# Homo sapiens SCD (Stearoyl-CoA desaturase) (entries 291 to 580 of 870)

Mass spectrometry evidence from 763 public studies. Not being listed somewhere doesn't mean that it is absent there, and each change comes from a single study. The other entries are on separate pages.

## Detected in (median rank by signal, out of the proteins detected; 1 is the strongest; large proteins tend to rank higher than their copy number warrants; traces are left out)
skin organoid epidermis; rank 3200 of 7100 (1 study)
A375 cells; rank 2900 of 5800 (7 studies, 2200 to 3400)
double-positive cells; rank 2900 of 5800 (1 study)
pluripotent stem cell-derived neurons; rank 2500 of 4100 (1 study)
EGI-1 cells; rank 2900 of 5800 (1 study)
T cells; rank 2400 of 3700 (1 study)
PLB-985 cells; rank 3000 of 5900 (1 study)
1321N1 cells; rank 4100 of 11000 (1 study)
LP-1 cells; rank 3500 of 8100 (1 study)
cardiac fibroblasts; rank 2500 of 3900 (1 study)
osteoblasts; rank 3300 of 7100 (1 study)
iPSC-derived podocytes; rank 2300 of 3400 (1 study)
HEK293A cells; rank 2600 of 4400 (1 study)
A549 cells (Homo sapiens with Influenza A virus); rank 3700 of 8600 (3 studies, 1700 to 3900)
giant cell tumor of bone cells; rank 3300 of 7000 (1 study)
iPSC-derived endothelial cells; rank 3300 of 6700 (1 study)
liver; rank 2800 of 5100 (10 studies, middle half 2300 to 3400)
NB4 cells; rank 3100 of 6000 (1 study)
HEL92.1.7 cells; rank 3100 of 5800 (1 study)
breast; rank 3400 of 7300 (1 study)
iPSC-derived microglia; rank 3200 of 6500 (1 study)
skin fibroblasts; rank 2800 of 4900 (2 studies, 2700 to 3000)
neuroblastoma cells; rank 2500 of 3800 (1 study)
SaOS-2 cells; rank 3000 of 5400 (2 studies, 2500 to 3600)
HL-60 cells; rank 3100 of 5700 (3 studies, 2200 to 3200)
endothelial cells; rank 2700 of 4300 (1 study)
SK-N-BE(2) cells (Homo sapiens with Human alphaherpesvirus 3); rank 3100 of 5600 (1 study)
MDA-MB-468 cells; rank 3100 of 5600 (3 studies, 2600 to 3200)
cultured breast cell line; rank 3500 of 6900 (1 study)
PANC-1 cells; rank 3600 of 7200 (4 studies, 3100 to 5200)
liver metastasis; rank 3600 of 7000 (1 study)
MDA-MB-415 cells; rank 2700 of 4000 (1 study)
mesenchymal stem cells; rank 3500 of 6800 (1 study)
kidney organoids; rank 2800 of 4200 (1 study)
TT cells; rank 3900 of 8100 (1 study)
iPSC-derived myoblasts; rank 3300 of 5700 (1 study)
colorectal tumor; rank 3900 of 8000 (2 studies, 2900 to 4900)
MM.1S cells; rank 3600 of 6800 (2 studies, 1600 to 5600)
DAOY cells; rank 3300 of 5900 (2 studies, 2400 to 4300)
ES-2 cells; rank 3000 of 4800 (1 study)
LM2 cells; rank 3700 of 7100 (1 study)
OVSAHO cells; rank 3100 of 5000 (1 study)
neurons; rank 3400 of 5800 (1 study)
143B cells; rank 3000 of 4500 (1 study)
KG-1a cells; rank 3500 of 6000 (1 study)
OCI-Ly1 cells; rank 4000 of 7900 (1 study)
dermal lymphatic endothelial cells; rank 3100 of 4600 (1 study)
proximal tubular epithelial cells; rank 3600 of 6400 (1 study)
fibroblasts (Homo sapiens with human cytomegalovirus); rank 3700 of 6600 (1 study)
MM6 cells; rank 3500 of 5900 (1 study)
RKO cells; rank 3500 of 5900 (7 studies, 1200 to 4300)
SEM cells; rank 4200 of 8100 (1 study)
retinal pigment epithelium; rank 3900 of 7100 (1 study)
brain microvascular endothelial cells; rank 3400 of 5300 (3 studies, 2500 to 3400)
pericytes (Homo sapiens with Human immunodeficiency virus 1 with Severe acute respiratory syndrome coronavirus 2); rank 3700 of 6500 (1 study)
dermal microvascular endothelial cells; rank 3800 of 6700 (2 studies, 3600 to 4000)
lentoid bodies; rank 4400 of 8700 (1 study)
pericytes; rank 3800 of 6500 (1 study)
KURAMOCHI cells; rank 3400 of 5100 (1 study)
RS4;11 cells; rank 3600 of 5800 (1 study)
LS1034 cells; rank 4200 of 7900 (1 study)
OVCAR-8 cells; rank 3900 of 6600 (1 study)
pancreatic neuroendocrine neoplasm; rank 4000 of 7000 (1 study)
pericytes (Homo sapiens with Severe acute respiratory syndrome coronavirus 2); rank 3800 of 6500 (1 study)
KCNR cells; rank 4500 of 8700 (1 study)
JJN-3 cells; rank 4500 of 8400 (1 study)
Mono-Mac-6 cells; rank 3800 of 6000 (1 study)
Ewing sarcoma xenograft tumors (Homo sapiens with Mus musculus); rank 3600 of 5600 (1 study)
metastatic pancreatic ductal adenocarcinoma tumor; rank 4100 of 7000 (1 study)
renal proximal tubular epithelial cells (Homo sapiens with BK polyomavirus); rank 4200 of 7500 (1 study)
SIG-M5 cells; rank 3700 of 5800 (1 study)
HUVEC; rank 4500 of 8500 (3 studies, 2600 to 4600)
induced hepatocytes; rank 3800 of 5900 (1 study)
SKM-1 cells; rank 3800 of 6000 (1 study)
HEK293T cells (Homo sapiens with Severe acute respiratory syndrome coronavirus 2); rank 3600 of 5200 (1 study)
Kasumi-1 cells; rank 3900 of 5900 (1 study)
ovarian tumor; rank 4800 of 8900 (1 study)
umbilical vein endothelial cells; rank 4100 of 6700 (1 study)
OCI-AML5 cells; rank 3900 of 5900 (1 study)
HFFF-TERT fibroblasts (Homo sapiens with Human betaherpesvirus 5); rank 4500 of 7800 (1 study)
PNT1A cells; rank 3700 of 5300 (1 study)
brain endothelial cells; rank 4800 of 8500 (1 study)
LNCaP AI cells; rank 4300 of 6700 (1 study)
renal proximal tubular epithelial cells; rank 4700 of 7500 (1 study)
cancer cell lines; rank 4400 of 6600 (1 study)
aortic endothelial cells; rank 5000 of 8600 (1 study)
synovial membrane; rank 4500 of 7000 (1 study)
RC-K8 cells; rank 4800 of 7800 (1 study)
NCI-H929 cells; rank 5000 of 8500 (1 study)
HFFF2 cells; rank 4500 of 6700 (1 study)
SNU-423 cells; rank 4500 of 6600 (1 study)
pancreatic islets; rank 4600 of 6900 (1 study)
Flp-In 293 cells; rank 4900 of 7700 (1 study)
NALM-6 cells; rank 5000 of 8100 (1 study)
kidney endothelial cells; rank 5200 of 8500 (1 study)
liver endothelial cells; rank 5100 of 8400 (1 study)
head and neck squamous cell carcinoma tumor; rank 5400 of 9200 (1 study)
glioblastoma cells; rank 4800 of 7200 (3 studies, 2100 to 4800)
Hep3B2.1-7 cells; rank 4600 of 6600 (1 study)
Ewing sarcoma cells; rank 4800 of 7300 (1 study)
articular chondrocytes; rank 4800 of 7200 (1 study)
HFFF2 cells (Homo sapiens with Human betaherpesvirus 5); rank 4800 of 6800 (1 study)
HMC3 cells; rank 5200 of 8100 (2 studies, 4800 to 5600)
SNU-C5 cells; rank 5300 of 8000 (1 study)
iPSC-derived retinal pigment epithelium; rank 5100 of 7600 (1 study)
MEG-01 cells; rank 5100 of 7400 (1 study)
SNU-C5 cells (Homo sapiens with Escherichia coli); rank 5700 of 9100 (1 study)
blood outgrowth endothelial cells; rank 5500 of 8300 (1 study)
prefrontal cortex; rank 5600 of 8500 (1 study)
lung endothelial cells; rank 5700 of 8500 (1 study)
cardiac endothelial cells; rank 5700 of 8400 (1 study)
PSN1 cells; rank 6200 of 8900 (1 study)
D283 Med cells; rank 6500 of 9600 (1 study)
Merkel cell carcinoma xenograft tumor (Homo sapiens with Mus musculus); rank 7500 of 11000 (1 study)

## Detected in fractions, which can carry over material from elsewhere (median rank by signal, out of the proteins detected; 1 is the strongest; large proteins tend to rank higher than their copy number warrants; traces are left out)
adipocytes, mitochondria; rank 21 of 2000 (1 study)
HEK293T cells, SEC61b-positive ER membrane vesicles; rank 120 of 1700 (1 study)
H1299 cells, nuclear inclusions; rank 240 of 3300 (1 study)
HCT116 cells, membranes; rank 270 of 3800 (1 study)
HCT116 cells, mitochondria; rank 250 of 2700 (1 study)
A549 cells, early endosomes (Homo sapiens with Influenza A virus); rank 460 of 7400 (1 study)
Kelly cells, plasma membrane; rank 340 of 3400 (1 study)
HEK293T cells, REEP5-positive ER membrane vesicles; rank 390 of 3700 (1 study)
A549 cells, late endosomes (Homo sapiens with Influenza A virus); rank 650 of 7200 (1 study)
SK-N-BE(2)-C cells, plasma membrane; rank 560 of 4900 (1 study)
HEK293T cells, lysosomes; rank 460 of 2700 (1 study)
HAP1 cells, mitochondria; rank 460 of 2700 (1 study)
IMR-5 cells, plasma membrane; rank 630 of 4500 (1 study)
rhabdomyosarcoma cells, membranes; rank 680 of 4500 (1 study)
HEK293F cells, microsomes; rank 610 of 3500 (1 study)
THP-1 macrophages, lipid droplets; rank 440 of 1600 (1 study)
SK-N-AS cells, plasma membrane; rank 750 of 4400 (1 study)
glioblastoma cells, mitochondria-associated membranes; rank 990 of 7500 (1 study)
HEK293 cells, mitochondria; rank 1000 of 7000 (2 studies, 610 to 1400)
Ewing sarcoma xenograft tumors, plasma membrane (Homo sapiens with Mus musculus); rank 520 of 1800 (1 study)
induced pluripotent stem cells, mitochondria-enriched membranes; rank 710 of 3300 (1 study)
iPSC-derived cardiac fibroblast matrix, decellularized extracellular matrix; rank 940 of 5700 (1 study)
HEK293 cells, exported nanoparticle-condensate complexes; rank 640 of 2500 (1 study)
HEK293T cells, microsomes; rank 970 of 5600 (1 study)
N/TERT keratinocytes, cell surface; rank 700 of 2800 (1 study)
lung adenocarcinoma cell lines, membranes; rank 640 of 2200 (1 study)
HEK293T cells, mitochondria; rank 720 of 2800 (2 studies, 620 to 830)
T128 cells, cell surface; rank 750 of 2800 (1 study)
HEK293 cells, nucleoplasm; rank 910 of 4000 (1 study)
NB-EBC1 cells, plasma membrane; rank 1000 of 5000 (1 study)
PNT2 cells, membranes; rank 800 of 3000 (1 study)
SH-SY5Y cells, plasma membrane; rank 1000 of 4600 (1 study)
K562 cells, lysosomal insoluble fraction; rank 910 of 3600 (1 study)
pancreatic cancer cell lines, nucleus; rank 820 of 2800 (1 study)
foreskin fibroblasts, cytoplasm; rank 1200 of 5900 (1 study)
K562 cells, lysosomes; rank 980 of 3700 (1 study)
KE-37 cells, centrosomes; rank 900 of 3000 (1 study)
BEAS-2B cells, cytoplasm; rank 1100 of 3800 (1 study)
neuroblastoma xenograft, plasma membrane; rank 1300 of 4400 (1 study)
NLF cells, plasma membrane; rank 1300 of 4300 (1 study)
IMR-90 cells, soluble fraction; rank 1800 of 7100 (1 study)
NGP cells, plasma membrane; rank 1600 of 5500 (1 study)

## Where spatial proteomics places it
endoplasmic reticulum; Flp-In 293 cells, MRC-5 cells, U2OS cells, liver, HEK293 cells, SGBS adipocytes, THP-1 cells, iNeurons
endoplasmic reticulum, including peroxisome; HCC827 cells, NCI-H322 cells, U251 cells

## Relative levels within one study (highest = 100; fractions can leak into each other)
upper aerodigestive tract cancer cell lines 100, central nervous system cancer cell lines 59, biliary tract cancer cell lines 51, soft tissue cancer cell lines 48, down to thyroid cancer cells 11
BT-549 cells 100, HCC1569 cells 83, LCC2 cells 42, HCC1187 cells 33, down to SK-BR-3 cells 27
HCC1419 cells 100, CAL-51 cells 50, MCF7 cells 46, T47D cells 41, down to MDA-MB-157 cells 16
BT-549 cells 100, HCC2157 cells 46, HCC1599 cells 39, MDA-MB-453 cells 39, down to MDA-MB-231 cells 22
induced pluripotent stem cells 100, embryoid bodies 49, foreskin fibroblasts 23
induced pluripotent stem cells 100, RKO cells 20, HT-29 cells 19
embryonic stem cells 100, embryoid bodies 31, foreskin fibroblasts 18
MOLM-13 cells 100, HL-60 cells 62, MV4-11 cells 47, PL-21 cells 40, down to OCI-AML3 cells 10
SH-4 cells 100, SK-MEL-3 cells 62, SK-MEL-1 cells 41, G-361 cells 32, down to A375 cells 8
MOLT-16 cells 100, P12-ICHIKAWA cells 89, CCRF-HSB-2 cells 78, RPMI-8402 cells 73, down to COG-LL-355h cells 8
KYSE-270 cells 100, COR-L24 cells 55, SU.86.86 cells 23, TT cells 12
foreskin fibroblasts 100, embryonic stem cells 22, 2102Ep cells 15
induced pluripotent stem cells 100, iPSC-derived endothelial cells 32, HUVEC 14
fractions of trophectoderm stem cells: nanovesicles 100, whole 47
HEK293T cells 100, CAL-33 cells 72, Jurkat cells 57, SK-N-AS cells 34
adipocytes 100, white adipose tissue 46, stromal vascular fraction 23
Huh7 cells 100, HuH-1 cells 62, PLC/PRF/5 cells 62, HuH-6 cells 54, down to PH5CH hepatocytes 14
MCF7 cells 100, A431 cells 82, SK-MEL-147 cells 53, BLM cells 49, down to K562 cells 14
HPAC cells 100, Panc 10.05 cells 58, MIA PaCa-2 cells 51, PANC-1 cells 34, down to SW1990 cells 1
Huh7 cells 100, HuH-1 cells 62, PLC/PRF/5 cells 61, Huh-6 cells 54, down to PH5CH cells 14
astrocytes 100, GIN28 cells 43, GIN8 cells 28, GIN31 cells 23
astrocytes membranes 100, GIN28 cells membranes 53, GIN31 cells membranes 33, GIN8 cells membranes 27
A2780 cells 100, IGROV1 cells 61, CaOV3 cells 42, NIH:OVCAR-3 cells 35, down to JHOC-5 cells 17
K562 cells 100, NOMO-1 cells 97, MOLM-16 cells 21
BT-549 cells 100, MCF10A cells 10, MDA-MB-231 cells 6
fractions of HEK293T cells: REEP5-positive ER membrane vesicles 100, microsomes 12, whole 5
fractions of HEK293T cells: SEC61b-positive ER membrane vesicles 100, microsomes 12, whole 5
fractions of MDA-MB-231 cells: blebbisomes 100, large extracellular vesicles 57, motile vesicles 47, small extracellular vesicles 10

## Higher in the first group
6 Gy irradiation (48 h) vs untreated, in PBRM1 knockout cells, in human 1BR3-hTERT immortalized fibroblasts: 2.9-fold (n=2)
A922500 (DGAT1 inhibitor, 72 h) vs untreated, in human A375 melanoma cells: 2.6-fold (n=3)
gefitinib (48 h) vs untreated, both with control siRNA, in human A431 epidermoid carcinoma cells: 1.4-fold (n=3)
adrenocortical tumour vs normal adrenal tissue, in adrenal gland tissue from children: 2.3-fold (n=32)
TGS1 knockdown vs control shRNA, in human acute myeloid leukaemia cells: 2.4-fold (n=3)
osteogenic induction for 14 days vs growth medium (day 0), mock control cells, in human ASC/TERT1 adipose-derived mesenchymal stem cells carrying an empty vector: 2.6-fold (n=3)
EBV infection (2 days) vs uninfected, in primary B cells isolated from human peripheral blood and cultured: 5.5-fold (n=3)
EBV infection (4 days) vs uninfected, in primary B cells isolated from human peripheral blood and cultured: 11-fold (n=3)
EBV infection (7 days) vs uninfected, in primary B cells isolated from human peripheral blood and cultured: 10-fold (n=3)
EBV infection (14 days) vs uninfected, in primary B cells isolated from human peripheral blood and cultured: 10-fold (n=3)
adipogenic differentiation (14 days) vs undifferentiated, in human bone marrow-derived mesenchymal stromal cells expanded in culture: quantified only in Adipocytes (n=5)
paraquat (100 µM, 24 h) vs untreated, in primary human brain microvascular endothelial cells: quantified only in paraquat (n=3)
50 µM morphine (24 h) vs untreated, in primary human brain microvascular endothelial cells grown in culture: 1.7-fold (n=3)
20 µM E2 vs untreated, in human BT474 breast cancer cells: 3.3-fold (n=4)
BT-549 triple-negative breast cancer cells vs non-tumorigenic MCF-10A cells, in human BT-549 breast cancer cells vs human MCF-10A breast epithelial cells: 10-fold (n=9)
1 µM Compound X (18 h) vs DMSO vehicle, in primary human intrahepatic cholangiocytes grown in culture: 2.2-fold (n=3)
3 µM Compound X (18 h) vs DMSO vehicle, in primary human intrahepatic cholangiocytes grown in culture: 2.6-fold (n=3)
differentiated cells vs stem cells, in differentiated epithelial cells of human colon organoids grown in vitro vs stem cells of human colon organoids grown in vitro: 2.4-fold (n=3)
1% O2 vs 20% O2 for 7 days, in primary human coronary artery endothelial cells cultured for 7 days: quantified only in 1% O2 (n=5)
Toxoplasma gondii infection vs uninfected, in cultured human cells: 1.6-fold (n=6)
Torin plus ATR inhibitor vs Torin alone, in cultured human cells (FamC set): 1.8-fold (n=4)
STM METTL3 inhibitor vs DMSO, in cultured human cells: 1.9-fold (n=4)
conversion into adipocyte-like cells vs non-converted fibroblasts, in normal human dermal fibroblasts cultured in vitro: 1.9-fold (n=6)
rosiglitazone vs solvent control, in adipocytes differentiated in culture from stromal vascular fraction cells of human subcutaneous adipose tissue: 140-fold (n=7)
gefitinib-resistant HCC827/GR vs parental HCC827, in human HCC827 lung adenocarcinoma cells: 2-fold (n=3)
BRG1 knockout after 8 months vs early time point, in human HCT116 colorectal cancer cells: 1.3-fold (n=2)
auranofin vs untreated control, in human HCT116 colorectal carcinoma cells: 2.1-fold (n=3)
auxin-induced UPF1 depletion (12 h) vs DMSO, in human HCT116 cells with auxin-inducible degron-tagged UPF1: 3.4-fold (n=3)
auxin-induced UPF1 depletion (15 h) vs DMSO, in human HCT116 cells with auxin-inducible degron-tagged UPF1: 5-fold (n=5)
auxin-induced UPF1 depletion (18 h) vs DMSO, in human HCT116 cells with auxin-inducible degron-tagged UPF1: 6.9-fold (n=5)
auxin-induced UPF1 depletion (24 h) vs DMSO, in human HCT116 cells with auxin-inducible degron-tagged UPF1: 5.4-fold (n=4)
CSC-enriched spheroids in serum-free 3D culture vs adherent parental cells in serum-containing medium, in human HCT116 colorectal cancer cells: 1.7-fold (n=3)
E326K GCase overexpression vs empty vector, in human Flp-In T-REx HEK293 cells inducibly expressing V5-FLAG-tagged GCase or empty vector: 1.5-fold (n=2)
L444P GCase overexpression vs empty vector, in human Flp-In T-REx HEK293 cells inducibly expressing V5-FLAG-tagged GCase or empty vector: 1.3-fold (n=2)
MFN2-FLAG re-expression vs MFN2 knockout, in human HEK293 cells: 1.8-fold (n=5)
AOX expression in COX6B1 knockout vs COX6B1 knockout, in human HEK293 cells: 1.9-fold (n=3)
chronic heat stress 39 °C for 1 day vs 37 °C, wild type, in human HEK293T cells: 1.7-fold (n=3)
MLN4924 vs DMSO in complete medium, in human HEK293T cells: 1.8-fold (n=4)
MG132 vs DMSO in cysteine-free medium, in human HEK293T cells: 2.5-fold (n=4)
elafibranor (5x Cmax, 7 days) vs DMSO vehicle, in 3D spheroids of primary human hepatocytes: 2-fold (n=5)
MG132 (from 2 h after infection) vs no MG132, in vaccinia virus infection at 12 h, in human HFFF-TERT fibroblasts: 3.4-fold (n=3)
poliovirus (4 h) vs mock, in polysomes isolated from human Huh7 cells: 5.4-fold (n=3)
10 µM DUBTAC A1 (48 h) vs DMSO, in human Huh7 cells: 1.8-fold (n=3)
serum starvation (0.01% FBS, 1 day) vs complete medium, in proliferative early-passage human IMR90 lung fibroblasts: 9.3-fold (n=3)
day 1 vs day 0 of neuronal differentiation, in H9 human embryonic stem cells differentiating into induced neurons by NGN2 induction: 2.7-fold (n=2)
iPSC 201B7 vs parental dermal fibroblasts, in human induced pluripotent stem cells 201B7 vs human dermal fibroblasts HDF1388 in culture: 4.2-fold (n=3)
lesional vs non-lesional skin of psoriasis patients, in laser-microdissected inner epidermis (excluding stratum corneum) of human skin biopsies: quantified only in lesional (n=8)
passage 0 vs day 17 of differentiation, in human induced pluripotent stem cells differentiated into keratinocytes in culture: 1.7-fold (n=5)
day 5 vs day 3 of doxycycline-induced NGN3 differentiation, in human NGN3-inducible iPSC-derived neurons (NGN3m line) differentiated in culture: 2.5-fold (n=3)
day 4 of differentiation vs day 0 iPSCs, in human Ff-I01 iPSCs differentiated into hepatocyte-like cells in 2D culture: 1.8-fold (n=2)
day 7 of differentiation vs day 0 iPSCs, in human Ff-I01 iPSCs differentiated into hepatocyte-like cells in 2D culture: 2.8-fold (n=3)
day 9 of differentiation vs day 0 iPSCs, in human Ff-I01 iPSCs differentiated into hepatocyte-like cells in 2D culture: 3.8-fold (n=3)
day 11 of differentiation vs day 0 iPSCs, in human Ff-I01 iPSCs differentiated into hepatocyte-like cells in 2D culture: 3.7-fold (n=3); this study has 3 more such comparisons
pitavastatin (24 h) vs DMSO, in human K029A melanoma cells: 1.4-fold (n=3)
ATP6V1E1 knockdown vs non-targeting control, in lysosomes isolated by Lyso-IP from human K562 CRISPRi cells (total lysosomal extract): 2.8-fold (n=3)
50 µM forskolin (24 h) vs ethanol solvent control, in human KGN granulosa tumor cells: 1.8-fold (n=3)
differentiation day 2 (48 h) vs proliferating myoblasts (day -1), in immortalized human KM155C25 skeletal muscle satellite cells: 1.4-fold (n=3)
differentiation day 3 (72 h) vs proliferating myoblasts (day -1), in immortalized human KM155C25 skeletal muscle satellite cells: 5.1-fold (n=3)
differentiation day 4 (96 h) vs proliferating myoblasts (day -1), in immortalized human KM155C25 skeletal muscle satellite cells: 8.6-fold (n=3)
hepatocellular carcinoma vs intrahepatic cholangiocarcinoma on normal liver, in fresh-frozen tumour tissue from patients with liver or bile duct cancers: 9.6-fold (n=6)
NASH vs healthy liver, in liver biopsies from adults: 3-fold (n=4)
10 nM R1881 vs ethanol vehicle, in human LNCaP cells grown in charcoal-stripped serum medium: 2.9-fold (n=3)
large cell carcinoma vs adenocarcinoma, in early-stage non-small cell lung cancer tumours: 1.5-fold (n=22)
stimulation (anti-CD3/CD28, IL-12, IL-18, 18 h) vs IL-2 only, in IL-2 expanded human MAIT cells isolated from blood and cultured: 2.1-fold (n=4)
co-culture with MDA-MB-231 cells (24 h, Transwell) vs culture alone, in human MCF7 breast cancer cells: 1.4-fold (n=3)
ruxolitinib vs untreated, both in hypoxia (1% O2), in mitochondria isolated from human MCF-7 cells: 1.6-fold
long-term estrogen-deprived (LTED) vs parental, both serum-starved and unstimulated, in human MCF7 breast cancer cells: 4.6-fold (n=3)
long-term estrogen-deprived (LTED) cells in their own estrogen-free medium vs parental cells in normal medium, in human MCF7 breast cancer cells: 3.9-fold (n=3)
long-term estrogen deprivation vs parental regular medium, in human MCF7 breast cancer cells: 4.5-fold (n=3)
JPH203 plus MK-2206 vs JPH203 alone, in human MIA PaCa-2 pancreatic cancer cells: 2.7-fold (n=3)
CAF-induced MDSC vs immature dendritic cells, in monocyte-derived myeloid cells from healthy human blood donors: 2.2-fold (n=3)
IGF1 supplementation vs none, day 3 of differentiation, in primary human myotubes differentiated in culture from skeletal muscle myoblasts in serum-free medium: 3.6-fold (n=4)
day 10 vs day 1 of differentiation, without IGF1, in primary human myotubes differentiated in culture from skeletal muscle myoblasts in serum-free medium: 15-fold (n=4)
day 10 vs day 1 of differentiation, with IGF1, in primary human myotubes differentiated in culture from skeletal muscle myoblasts in serum-free medium: 5.3-fold (n=4)
CDS2 knockout vs control sgRNA, in human NCI-H2030 lung cancer cells: 2.5-fold (n=4)
doxycycline-induced CDS2 knockout vs DMSO vehicle, in human OMM2.5 uveal melanoma cells expressing Cas9 with a doxycycline-inducible CDS2 sgRNA: 2.6-fold (n=3)
3 nM carfilzomib (16 h) vs DMSO, in human OPM2 multiple myeloma cells: 2.9-fold (n=3)
RMC-7977 (24 h) vs DMSO, in human PANC-1 pancreatic cancer cells: 1.8-fold (n=3)
RMC-7977 (168 h) vs DMSO, in human PANC-1 pancreatic cancer cells: 1.9-fold (n=3)
sotorasib plus JWJ-01-306 vs sotorasib alone (3 days), in human pancreatic ductal adenocarcinoma cells: 2.1-fold (n=3)
JWJ-01-306 (5 days) vs DMSO, in human pancreatic ductal adenocarcinoma cells: 3.2-fold (n=3)
sotorasib plus JWJ-01-306 vs sotorasib alone (5 days), in human pancreatic ductal adenocarcinoma cells: 4-fold (n=3)
5 uM brequinar (24 h) vs DMSO, in human PaTu-8988T pancreatic cancer cells: 1.6-fold (n=3)
miR-143 mimic vs scrambled control miRNA, in primary human retinal endothelial cells: 1.9-fold (n=4)
48 h after enzymatic dissociation vs undissociated monolayer, in human induced pluripotent stem cell-derived retinal pigment epithelium monolayers: 1.8-fold (n=3)
retinoic acid (7 days) vs vehicle, in human SH-SY5Y neuroblastoma cells: quantified only in RA 7 d (n=3)
differentiated vs undifferentiated, wild type, in human SH-SY5Y neuroblastoma cells: 2.8-fold (n=3)
retinoic acid in 3% FBS for 6 days vs undifferentiated, in human SH-SY5Y neuroblastoma cells: 2-fold (n=3)
differentiation for 10 days vs undifferentiated, wild type, in human SH-SY5Y neuroblastoma cells: 2.4-fold (n=3)
CDS2 knockout vs control sgRNA, in human SK-MEL-2 melanoma cells: 2.1-fold (n=4)
FB23-2 (8 µM, 24 h) vs DMSO, in patient-derived SU-DIPGXIII diffuse midline glioma cells: 2.5-fold (n=3)
hypoxia vs normoxia, both at pH 7.4, in human SW1222 colorectal cancer cells: 2.2-fold (n=3)
hypoxia vs normoxia, both at pH 6.4, in human SW1222 colorectal cancer cells: 2.1-fold (n=3)
2% DMSO vs N2B27 medium without DMSO, in human naive pluripotent stem cells differentiated in 2D culture toward trophectoderm: 2.5-fold
1 µM ALGERNON (72 h) vs untreated, in human U251 glioblastoma cells: 2.4-fold (n=3)
CPSF6 knockdown vs non-silencing control, both at 37 °C, in human U-2 OS osteosarcoma cells: 1.5-fold (n=4)
CPSF6 knockdown vs non-silencing control, both at 39 °C, in human U-2 OS osteosarcoma cells: 1.5-fold (n=4)
32 °C vs 37 °C in non-silencing control cells, in human U-2 OS osteosarcoma cells: 1.6-fold (n=4)
EL133 vs Bardoxolone, in human U2OS cells: 1.5-fold (n=4)
laminar shear stress vs static, in human umbilical vein endothelial cells (HUVEC) cultured under flow or static conditions: 2.5-fold (n=4)
oscillatory shear stress vs static, in human umbilical vein endothelial cells (HUVEC) cultured under flow or static conditions: 2.6-fold (n=4)
1 nM R1881 for 28 h vs DMSO, in human VCaP prostate cancer cells after 2 days in hormone-deprived medium: 3.8-fold (n=3)

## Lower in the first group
gemcitabine (20 nM, 24 h) vs untreated, in human A375 melanoma cells: 1.6-fold (n=3)